## Malate dehydrogenase (A0A0D3AIB3) in Brassica oleracea

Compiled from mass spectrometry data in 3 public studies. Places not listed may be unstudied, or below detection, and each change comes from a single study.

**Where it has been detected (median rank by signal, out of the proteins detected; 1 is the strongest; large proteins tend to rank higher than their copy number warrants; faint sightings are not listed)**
- leaf — rank 210 of 5200 (1 study)
- fermented cabbage (microbial community with Brassica oleracea) — rank 420 of 1000 (1 study)

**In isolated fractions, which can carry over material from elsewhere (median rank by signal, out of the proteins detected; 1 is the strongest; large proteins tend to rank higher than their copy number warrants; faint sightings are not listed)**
- oral secretion, regurgitant (Pieris brassicae with Brassica oleracea) — rank 140 of 480 (1 study)